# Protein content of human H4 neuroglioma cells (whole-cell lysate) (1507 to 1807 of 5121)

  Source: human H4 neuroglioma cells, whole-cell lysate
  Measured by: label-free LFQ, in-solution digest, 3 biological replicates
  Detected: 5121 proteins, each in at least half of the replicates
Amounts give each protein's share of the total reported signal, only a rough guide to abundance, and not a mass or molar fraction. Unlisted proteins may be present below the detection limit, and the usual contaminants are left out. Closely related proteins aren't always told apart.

{"gene name": "MRPS34", "abundance (ppm)": 70, "detected in": "3/3"}
{"gene name": "DNAJC9", "abundance (ppm)": 70, "detected in": "3/3"}
{"gene name": "NXF1", "abundance (ppm)": 70, "detected in": "3/3"}
{"gene name": "POGLUT3", "abundance (ppm)": 70, "detected in": "3/3"}
{"gene name": "TM9SF2", "abundance (ppm)": 70, "detected in": "3/3"}
{"gene name": "PPT1", "abundance (ppm)": 69, "detected in": "3/3"}
{"gene name": "FOXK1", "abundance (ppm)": 69, "detected in": "3/3"}
{"gene name": "MRPL50", "abundance (ppm)": 69, "detected in": "3/3"}
{"gene name": "PPP6C", "abundance (ppm)": 69, "detected in": "3/3"}
{"gene name": "HTATSF1", "abundance (ppm)": 69, "detected in": "3/3"}
{"gene name": "DNM1", "abundance (ppm)": 69, "detected in": "3/3"}
{"gene name": "GOLGA3", "abundance (ppm)": 69, "detected in": "3/3"}
{"gene name": "QTRT2", "abundance (ppm)": 69, "detected in": "3/3"}
{"gene name": "LSM5", "abundance (ppm)": 69, "detected in": "3/3"}
{"gene name": "ELOC", "abundance (ppm)": 68, "detected in": "3/3"}
{"gene name": "TMX3", "abundance (ppm)": 68, "detected in": "3/3"}
{"gene name": "DRG1", "abundance (ppm)": 68, "detected in": "3/3"}
{"gene name": "CDV3", "abundance (ppm)": 68, "detected in": "3/3"}
{"gene name": "ALDH9A1", "abundance (ppm)": 68, "detected in": "3/3"}
{"gene name": "SUPT5H", "abundance (ppm)": 68, "detected in": "3/3"}
{"gene name": "STXBP1", "abundance (ppm)": 68, "detected in": "3/3"}
{"gene name": "HMOX2", "abundance (ppm)": 68, "detected in": "3/3"}
{"gene name": "SLC7A5", "abundance (ppm)": 68, "detected in": "3/3"}
{"gene name": "NAA25", "abundance (ppm)": 68, "detected in": "3/3"}
{"gene name": "CCDC124", "abundance (ppm)": 68, "detected in": "3/3"}
{"gene name": "APEH", "abundance (ppm)": 68, "detected in": "3/3"}
{"gene name": "RRM2", "abundance (ppm)": 68, "detected in": "3/3"}
{"gene name": "SNRNP40", "abundance (ppm)": 68, "detected in": "3/3"}
{"gene name": "MYG1", "abundance (ppm)": 68, "detected in": "3/3"}
{"gene name": "SACM1L", "abundance (ppm)": 67, "detected in": "3/3"}
{"gene name": "ELOB", "abundance (ppm)": 67, "detected in": "3/3"}
{"gene name": "TSG101", "abundance (ppm)": 67, "detected in": "3/3"}
{"gene name": "PI4K2A", "abundance (ppm)": 67, "detected in": "3/3"}
{"gene name": "TNPO3", "abundance (ppm)": 67, "detected in": "3/3"}
{"gene name": "MRPL24", "abundance (ppm)": 67, "detected in": "3/3"}
{"gene name": "ZC3HAV1", "abundance (ppm)": 67, "detected in": "3/3"}
{"gene name": "LUC7L3", "abundance (ppm)": 67, "detected in": "3/3"}
{"gene name": "NUDT2", "abundance (ppm)": 67, "detected in": "3/3"}
{"gene name": "IRGQ", "abundance (ppm)": 67, "detected in": "3/3"}
{"gene name": "XPO7", "abundance (ppm)": 67, "detected in": "3/3"}
{"gene name": "RAD50", "abundance (ppm)": 67, "detected in": "3/3"}
{"gene name": "EHD4", "abundance (ppm)": 67, "detected in": "3/3"}
{"gene name": "LYPLA2", "abundance (ppm)": 66, "detected in": "3/3"}
{"gene name": "FIBP", "abundance (ppm)": 66, "detected in": "2/3"}
{"gene name": "LIN7C", "abundance (ppm)": 66, "detected in": "3/3"}
{"gene name": "PRRC2C", "abundance (ppm)": 66, "detected in": "3/3"}
{"gene name": "COL6A2", "abundance (ppm)": 66, "detected in": "3/3"}
{"gene name": "GCLM", "abundance (ppm)": 66, "detected in": "3/3"}
{"gene name": "TSFM", "abundance (ppm)": 66, "detected in": "3/3"}
{"gene name": "PROCR", "abundance (ppm)": 66, "detected in": "3/3"}
{"gene name": "WLS", "abundance (ppm)": 65, "detected in": "3/3"}
{"gene name": "GCDH", "abundance (ppm)": 65, "detected in": "3/3"}
{"gene name": "MACROH2A2", "abundance (ppm)": 65, "detected in": "3/3"}
{"gene name": "RBM10", "abundance (ppm)": 65, "detected in": "3/3"}
{"gene name": "SUMF2", "abundance (ppm)": 65, "detected in": "3/3"}
{"gene name": "TAF15", "abundance (ppm)": 65, "detected in": "3/3"}
{"gene name": "DARS2", "abundance (ppm)": 65, "detected in": "3/3"}
{"gene name": "MTX1", "abundance (ppm)": 65, "detected in": "3/3"}
{"gene name": "NIPSNAP2", "abundance (ppm)": 65, "detected in": "3/3"}
{"gene name": "NUBP2", "abundance (ppm)": 65, "detected in": "3/3"}
{"gene name": "UFD1", "abundance (ppm)": 65, "detected in": "3/3"}
{"gene name": "NCKAP1", "abundance (ppm)": 65, "detected in": "3/3"}
{"gene name": "MGST3", "abundance (ppm)": 65, "detected in": "3/3"}
{"gene name": "ELMO1", "abundance (ppm)": 65, "detected in": "3/3"}
{"gene name": "QKI", "abundance (ppm)": 64, "detected in": "3/3"}
{"gene name": "MRPL11", "abundance (ppm)": 64, "detected in": "3/3"}
{"gene name": "SEL1L", "abundance (ppm)": 64, "detected in": "3/3"}
{"gene name": "UBA6", "abundance (ppm)": 64, "detected in": "3/3"}
{"gene name": "KLC2", "abundance (ppm)": 64, "detected in": "3/3"}
{"gene name": "FKBP9", "abundance (ppm)": 64, "detected in": "3/3"}
{"gene name": "ACOX1", "abundance (ppm)": 64, "detected in": "3/3"}
{"gene name": "MSH6", "abundance (ppm)": 64, "detected in": "3/3"}
{"gene name": "H1-2", "abundance (ppm)": 64, "detected in": "3/3"}
{"gene name": "PICALM", "abundance (ppm)": 64, "detected in": "3/3"}
{"gene name": "EIF4A2", "abundance (ppm)": 64, "detected in": "3/3"}
{"gene name": "NIP7", "abundance (ppm)": 64, "detected in": "3/3"}
{"gene name": "NOLC1", "abundance (ppm)": 64, "detected in": "3/3"}
{"gene name": "MFF", "abundance (ppm)": 64, "detected in": "3/3"}
{"gene name": "HMGB3", "abundance (ppm)": 64, "detected in": "3/3"}
{"gene name": "ALDH2", "abundance (ppm)": 64, "detected in": "3/3"}
{"gene name": "GOLIM4", "abundance (ppm)": 64, "detected in": "3/3"}
{"gene name": "CNTNAP1", "abundance (ppm)": 64, "detected in": "3/3"}
{"gene name": "CEP192", "abundance (ppm)": 63, "detected in": "2/3"}
{"gene name": "BIN1", "abundance (ppm)": 63, "detected in": "3/3"}
{"gene name": "NUP107", "abundance (ppm)": 63, "detected in": "3/3"}
{"gene name": "SNW1", "abundance (ppm)": 63, "detected in": "3/3"}
{"gene name": "GSTM3", "abundance (ppm)": 63, "detected in": "3/3"}
{"gene name": "BOP1", "abundance (ppm)": 63, "detected in": "3/3"}
{"gene name": "PARVA", "abundance (ppm)": 63, "detected in": "3/3"}
{"gene name": "ATP5MG", "abundance (ppm)": 63, "detected in": "3/3"}
{"gene name": "TSR1", "abundance (ppm)": 63, "detected in": "3/3"}
{"gene name": "ASS1", "abundance (ppm)": 63, "detected in": "3/3"}
{"gene name": "PTCD3", "abundance (ppm)": 63, "detected in": "3/3"}
{"gene name": "DNAJC8", "abundance (ppm)": 63, "detected in": "3/3"}
{"gene name": "ENPP1", "abundance (ppm)": 63, "detected in": "3/3"}
{"gene name": "PRPF3", "abundance (ppm)": 63, "detected in": "3/3"}
{"gene name": "COL5A1", "abundance (ppm)": 63, "detected in": "3/3"}
{"gene name": "FIG4", "abundance (ppm)": 62, "detected in": "3/3"}
{"gene name": "ARPC1A", "abundance (ppm)": 62, "detected in": "3/3"}
{"gene name": "VAMP3", "abundance (ppm)": 62, "detected in": "3/3"}
{"gene name": "SUPT6H", "abundance (ppm)": 62, "detected in": "3/3"}
{"gene name": "DLG1", "abundance (ppm)": 62, "detected in": "3/3"}
{"gene name": "COPS5", "abundance (ppm)": 62, "detected in": "3/3"}
{"gene name": "UTP14A", "abundance (ppm)": 62, "detected in": "3/3"}
{"gene name": "NUDCD3", "abundance (ppm)": 62, "detected in": "3/3"}
{"gene name": "PCYOX1", "abundance (ppm)": 62, "detected in": "3/3"}
{"gene name": "ATP5F1D", "abundance (ppm)": 62, "detected in": "3/3"}
{"gene name": "MRPL1", "abundance (ppm)": 62, "detected in": "3/3"}
{"gene name": "BRAT1", "abundance (ppm)": 62, "detected in": "3/3"}
{"gene name": "MYO6", "abundance (ppm)": 62, "detected in": "3/3"}
{"gene name": "TMED4", "abundance (ppm)": 62, "detected in": "3/3"}
{"gene name": "SH3GL1", "abundance (ppm)": 62, "detected in": "3/3"}
{"gene name": "SAMM50", "abundance (ppm)": 62, "detected in": "3/3"}
{"gene name": "CDK6", "abundance (ppm)": 62, "detected in": "3/3"}
{"gene name": "AFG3L2", "abundance (ppm)": 62, "detected in": "3/3"}
{"gene name": "CPT1A", "abundance (ppm)": 61, "detected in": "3/3"}
{"gene name": "PFDN6", "abundance (ppm)": 61, "detected in": "3/3"}
{"gene name": "GATD1", "abundance (ppm)": 61, "detected in": "3/3"}
{"gene name": "GRSF1", "abundance (ppm)": 61, "detected in": "3/3"}
{"gene name": "ARL1", "abundance (ppm)": 61, "detected in": "2/3"}
{"gene name": "SPCS2", "abundance (ppm)": 61, "detected in": "3/3"}
{"gene name": "GEMIN5", "abundance (ppm)": 61, "detected in": "3/3"}
{"gene name": "POLR2C", "abundance (ppm)": 61, "detected in": "3/3"}
{"gene name": "DTYMK", "abundance (ppm)": 61, "detected in": "3/3"}
{"gene name": "ISOC1", "abundance (ppm)": 61, "detected in": "3/3"}
{"gene name": "PPIH", "abundance (ppm)": 61, "detected in": "3/3"}
{"gene name": "GNG12", "abundance (ppm)": 61, "detected in": "3/3"}
{"gene name": "NDUFB9", "abundance (ppm)": 61, "detected in": "3/3"}
{"gene name": "ARL3", "abundance (ppm)": 61, "detected in": "3/3"}
{"gene name": "GOSR2", "abundance (ppm)": 60, "detected in": "3/3"}
{"gene name": "ACOX3", "abundance (ppm)": 60, "detected in": "3/3"}
{"gene name": "CD2AP", "abundance (ppm)": 60, "detected in": "3/3"}
{"gene name": "RPA2", "abundance (ppm)": 60, "detected in": "3/3"}
{"gene name": "SRPK1", "abundance (ppm)": 60, "detected in": "3/3"}
{"gene name": "NCOA5", "abundance (ppm)": 60, "detected in": "3/3"}
{"gene name": "COPS6", "abundance (ppm)": 60, "detected in": "3/3"}
{"gene name": "WDR3", "abundance (ppm)": 60, "detected in": "3/3"}
{"gene name": "TPP2", "abundance (ppm)": 60, "detected in": "3/3"}
{"gene name": "DBR1", "abundance (ppm)": 60, "detected in": "3/3"}
{"gene name": "MMUT", "abundance (ppm)": 60, "detected in": "3/3"}
{"gene name": "STIM1", "abundance (ppm)": 60, "detected in": "3/3"}
{"gene name": "DDRGK1", "abundance (ppm)": 60, "detected in": "3/3"}
{"gene name": "DYNLL1", "abundance (ppm)": 60, "detected in": "3/3"}
{"gene name": "SLC25A10", "abundance (ppm)": 60, "detected in": "3/3"}
{"gene name": "ACOT13", "abundance (ppm)": 60, "detected in": "3/3"}
{"gene name": "MAP2K2", "abundance (ppm)": 60, "detected in": "3/3"}
{"gene name": "SRXN1", "abundance (ppm)": 60, "detected in": "3/3"}
{"gene name": "BST2", "abundance (ppm)": 60, "detected in": "2/3"}
{"gene name": "SEC63", "abundance (ppm)": 60, "detected in": "3/3"}
{"gene name": "PRRC1", "abundance (ppm)": 59, "detected in": "3/3"}
{"gene name": "SRSF11", "abundance (ppm)": 59, "detected in": "3/3"}
{"gene name": "CCPG1", "abundance (ppm)": 59, "detected in": "3/3"}
{"gene name": "CHERP", "abundance (ppm)": 59, "detected in": "3/3"}
{"gene name": "PPID", "abundance (ppm)": 59, "detected in": "3/3"}
{"gene name": "ENO2", "abundance (ppm)": 59, "detected in": "3/3"}
{"gene name": "PRPF40A", "abundance (ppm)": 59, "detected in": "3/3"}
{"gene name": "CLASP1", "abundance (ppm)": 59, "detected in": "3/3"}
{"gene name": "ACOT7", "abundance (ppm)": 59, "detected in": "3/3"}
{"gene name": "NDUFS8", "abundance (ppm)": 59, "detected in": "3/3"}
{"gene name": "REXO2", "abundance (ppm)": 59, "detected in": "3/3"}
{"gene name": "CUL3", "abundance (ppm)": 58, "detected in": "3/3"}
{"gene name": "AKR1C3", "abundance (ppm)": 58, "detected in": "3/3"}
{"gene name": "RPRD1B", "abundance (ppm)": 58, "detected in": "3/3"}
{"gene name": "PPM1G", "abundance (ppm)": 58, "detected in": "3/3"}
{"gene name": "FAHD2A", "abundance (ppm)": 58, "detected in": "3/3"}
{"gene name": "NAGK", "abundance (ppm)": 58, "detected in": "3/3"}
{"gene name": "STOM", "abundance (ppm)": 58, "detected in": "3/3"}
{"gene name": "TYMS", "abundance (ppm)": 58, "detected in": "2/3"}
{"gene name": "CHP1", "abundance (ppm)": 58, "detected in": "3/3"}
{"gene name": "PIGS", "abundance (ppm)": 58, "detected in": "3/3"}
{"gene name": "RPE", "abundance (ppm)": 58, "detected in": "3/3"}
{"gene name": "CPSF2", "abundance (ppm)": 58, "detected in": "3/3"}
{"gene name": "NUP88", "abundance (ppm)": 58, "detected in": "3/3"}
{"gene name": "YWHAH", "abundance (ppm)": 58, "detected in": "3/3"}
{"gene name": "SEH1L", "abundance (ppm)": 58, "detected in": "3/3"}
{"gene name": "SCD", "abundance (ppm)": 58, "detected in": "3/3"}
{"gene name": "TOP2B", "abundance (ppm)": 57, "detected in": "3/3"}
{"gene name": "BCAT2", "abundance (ppm)": 57, "detected in": "3/3"}
{"gene name": "PSMB9", "abundance (ppm)": 57, "detected in": "3/3"}
{"gene name": "PPME1", "abundance (ppm)": 57, "detected in": "3/3"}
{"gene name": "ERGIC1", "abundance (ppm)": 57, "detected in": "3/3"}
{"gene name": "TM9SF1", "abundance (ppm)": 57, "detected in": "3/3"}
{"gene name": "SERPINE2", "abundance (ppm)": 57, "detected in": "3/3"}
{"gene name": "MRPL3", "abundance (ppm)": 57, "detected in": "3/3"}
{"gene name": "PREP", "abundance (ppm)": 57, "detected in": "3/3"}
{"gene name": "ARFIP1", "abundance (ppm)": 57, "detected in": "3/3"}
{"gene name": "CHLSN", "abundance (ppm)": 57, "detected in": "3/3"}
{"gene name": "VPS26A", "abundance (ppm)": 57, "detected in": "3/3"}
{"gene name": "CISD2", "abundance (ppm)": 57, "detected in": "3/3"}
{"gene name": "PRKAA1", "abundance (ppm)": 57, "detected in": "3/3"}
{"gene name": "DYNC1LI1", "abundance (ppm)": 57, "detected in": "3/3"}
{"gene name": "PELP1", "abundance (ppm)": 57, "detected in": "3/3"}
{"gene name": "FKBP11", "abundance (ppm)": 57, "detected in": "3/3"}
{"gene name": "HGH1", "abundance (ppm)": 57, "detected in": "3/3"}
{"gene name": "ZFPL1", "abundance (ppm)": 57, "detected in": "3/3"}
{"gene name": "GNL1", "abundance (ppm)": 57, "detected in": "3/3"}
{"gene name": "SNX6", "abundance (ppm)": 56, "detected in": "3/3"}
{"gene name": "CLMP", "abundance (ppm)": 56, "detected in": "2/3"}
{"gene name": "CSTF1", "abundance (ppm)": 56, "detected in": "3/3"}
{"gene name": "PSMD8", "abundance (ppm)": 56, "detected in": "3/3"}
{"gene name": "EPHB2", "abundance (ppm)": 56, "detected in": "3/3"}
{"gene name": "RAB18", "abundance (ppm)": 56, "detected in": "3/3"}
{"gene name": "RPA3", "abundance (ppm)": 56, "detected in": "3/3"}
{"gene name": "RFC4", "abundance (ppm)": 56, "detected in": "3/3"}
{"gene name": "SNX3", "abundance (ppm)": 56, "detected in": "3/3"}
{"gene name": "ASL", "abundance (ppm)": 56, "detected in": "3/3"}
{"gene name": "MSTO1", "abundance (ppm)": 56, "detected in": "3/3"}
{"gene name": "UAP1L1", "abundance (ppm)": 56, "detected in": "3/3"}
{"gene name": "PMPCB", "abundance (ppm)": 56, "detected in": "3/3"}
{"gene name": "NDUFS5", "abundance (ppm)": 56, "detected in": "3/3"}
{"gene name": "NAA50", "abundance (ppm)": 56, "detected in": "3/3"}
{"gene name": "OGFR", "abundance (ppm)": 56, "detected in": "3/3"}
{"gene name": "NIT2", "abundance (ppm)": 55, "detected in": "3/3"}
{"gene name": "UBAP2", "abundance (ppm)": 55, "detected in": "3/3"}
{"gene name": "WASHC5", "abundance (ppm)": 55, "detected in": "3/3"}
{"gene name": "CNPY3", "abundance (ppm)": 55, "detected in": "3/3"}
{"gene name": "S100A6", "abundance (ppm)": 55, "detected in": "3/3"}
{"gene name": "HNRNPLL", "abundance (ppm)": 55, "detected in": "3/3"}
{"gene name": "PITPNB", "abundance (ppm)": 55, "detected in": "3/3"}
{"gene name": "MRPL15", "abundance (ppm)": 55, "detected in": "3/3"}
{"gene name": "CHD1", "abundance (ppm)": 55, "detected in": "3/3"}
{"gene name": "DTX3L", "abundance (ppm)": 55, "detected in": "3/3"}
{"gene name": "BLMH", "abundance (ppm)": 55, "detected in": "3/3"}
{"gene name": "PPP3CA", "abundance (ppm)": 55, "detected in": "3/3"}
{"gene name": "HDAC1", "abundance (ppm)": 55, "detected in": "3/3"}
{"gene name": "RUFY1", "abundance (ppm)": 55, "detected in": "3/3"}
{"gene name": "CDK11B", "abundance (ppm)": 55, "detected in": "3/3"}
{"gene name": "ATP6AP1", "abundance (ppm)": 55, "detected in": "3/3"}
{"gene name": "PAIP1", "abundance (ppm)": 55, "detected in": "3/3"}
{"gene name": "PPIL1", "abundance (ppm)": 54, "detected in": "3/3"}
{"gene name": "SUCLG1", "abundance (ppm)": 54, "detected in": "3/3"}
{"gene name": "PQBP1", "abundance (ppm)": 54, "detected in": "3/3"}
{"gene name": "RAB32", "abundance (ppm)": 54, "detected in": "3/3"}
{"gene name": "ERLEC1", "abundance (ppm)": 54, "detected in": "3/3"}
{"gene name": "RRP9", "abundance (ppm)": 54, "detected in": "3/3"}
{"gene name": "SLC35B2", "abundance (ppm)": 54, "detected in": "3/3"}
{"gene name": "POGLUT1", "abundance (ppm)": 54, "detected in": "3/3"}
{"gene name": "ACAA1", "abundance (ppm)": 54, "detected in": "3/3"}
{"gene name": "PAPSS1", "abundance (ppm)": 54, "detected in": "3/3"}
{"gene name": "MBD2", "abundance (ppm)": 54, "detected in": "3/3"}
{"gene name": "TXLNA", "abundance (ppm)": 53, "detected in": "3/3"}
{"gene name": "ATOX1", "abundance (ppm)": 53, "detected in": "3/3"}
{"gene name": "DDX56", "abundance (ppm)": 53, "detected in": "3/3"}
{"gene name": "VBP1", "abundance (ppm)": 53, "detected in": "3/3"}
{"gene name": "NUP43", "abundance (ppm)": 53, "detected in": "3/3"}
{"gene name": "GNPTG", "abundance (ppm)": 53, "detected in": "2/3"}
{"gene name": "ARPC5", "abundance (ppm)": 53, "detected in": "3/3"}
{"gene name": "EIF4E", "abundance (ppm)": 53, "detected in": "3/3"}
{"gene name": "POP1", "abundance (ppm)": 53, "detected in": "3/3"}
{"gene name": "PDS5B", "abundance (ppm)": 52, "detected in": "3/3"}
{"gene name": "DNAJA3", "abundance (ppm)": 52, "detected in": "3/3"}
{"gene name": "SUGP2", "abundance (ppm)": 52, "detected in": "3/3"}
{"gene name": "NDUFB4", "abundance (ppm)": 52, "detected in": "3/3"}
{"gene name": "MRPS35", "abundance (ppm)": 52, "detected in": "3/3"}
{"gene name": "EMILIN1", "abundance (ppm)": 52, "detected in": "3/3"}
{"gene name": "NDUFV3", "abundance (ppm)": 52, "detected in": "3/3"}
{"gene name": "VAPB", "abundance (ppm)": 52, "detected in": "3/3"}
{"gene name": "ANKFY1", "abundance (ppm)": 52, "detected in": "3/3"}
{"gene name": "TXNDC17", "abundance (ppm)": 52, "detected in": "3/3"}
{"gene name": "LANCL1", "abundance (ppm)": 52, "detected in": "3/3"}
{"gene name": "FASTKD2", "abundance (ppm)": 52, "detected in": "3/3"}
{"gene name": "CRK", "abundance (ppm)": 52, "detected in": "3/3"}
{"gene name": "EIF2B4", "abundance (ppm)": 52, "detected in": "3/3"}
{"gene name": "FNDC3B", "abundance (ppm)": 52, "detected in": "3/3"}
{"gene name": "DCPS", "abundance (ppm)": 52, "detected in": "3/3"}
{"gene name": "SOAT1", "abundance (ppm)": 52, "detected in": "3/3"}
{"gene name": "TRIP11", "abundance (ppm)": 52, "detected in": "3/3"}
{"gene name": "THOC2", "abundance (ppm)": 52, "detected in": "3/3"}
{"gene name": "PGAM5", "abundance (ppm)": 52, "detected in": "3/3"}
{"gene name": "COPG2", "abundance (ppm)": 52, "detected in": "3/3"}
{"gene name": "CZIB", "abundance (ppm)": 52, "detected in": "3/3"}
{"gene name": "POLR1A", "abundance (ppm)": 52, "detected in": "3/3"}
{"gene name": "DPYSL4", "abundance (ppm)": 51, "detected in": "3/3"}
{"gene name": "CHMP4B", "abundance (ppm)": 51, "detected in": "3/3"}
{"gene name": "TIMM9", "abundance (ppm)": 51, "detected in": "3/3"}
{"gene name": "VASP", "abundance (ppm)": 51, "detected in": "3/3"}
{"gene name": "SGTA", "abundance (ppm)": 51, "detected in": "3/3"}
{"gene name": "TBL2", "abundance (ppm)": 51, "detected in": "3/3"}
{"gene name": "MRPL47", "abundance (ppm)": 51, "detected in": "3/3"}
{"gene name": "DHRS7", "abundance (ppm)": 51, "detected in": "3/3"}
{"gene name": "MRPL10", "abundance (ppm)": 51, "detected in": "3/3"}
{"gene name": "CPSF1", "abundance (ppm)": 51, "detected in": "3/3"}
{"gene name": "CRYZ", "abundance (ppm)": 51, "detected in": "3/3"}
{"gene name": "NUP188", "abundance (ppm)": 51, "detected in": "3/3"}
{"gene name": "GNA11", "abundance (ppm)": 51, "detected in": "3/3"}
{"gene name": "PRKAR2A", "abundance (ppm)": 51, "detected in": "3/3"}
{"gene name": "ZNF638", "abundance (ppm)": 51, "detected in": "3/3"}
{"gene name": "EDF1", "abundance (ppm)": 51, "detected in": "3/3"}
{"gene name": "PTGES2", "abundance (ppm)": 51, "detected in": "3/3"}
{"gene name": "NPLOC4", "abundance (ppm)": 51, "detected in": "3/3"}
{"gene name": "GADD45GIP1", "abundance (ppm)": 51, "detected in": "3/3"}
{"gene name": "AP2S1", "abundance (ppm)": 51, "detected in": "3/3"}
{"gene name": "QDPR", "abundance (ppm)": 51, "detected in": "3/3"}
{"gene name": "UXS1", "abundance (ppm)": 51, "detected in": "3/3"}
{"gene name": "MCU", "abundance (ppm)": 51, "detected in": "3/3"}
{"gene name": "PDP1", "abundance (ppm)": 50, "detected in": "3/3"}
{"gene name": "CBX5", "abundance (ppm)": 50, "detected in": "3/3"}
{"gene name": "SUCLA2", "abundance (ppm)": 50, "detected in": "3/3"}
{"gene name": "EPN1", "abundance (ppm)": 50, "detected in": "3/3"}
{"gene name": "KRT8", "abundance (ppm)": 50, "detected in": "3/3"}
{"gene name": "POLD1", "abundance (ppm)": 50, "detected in": "3/3"}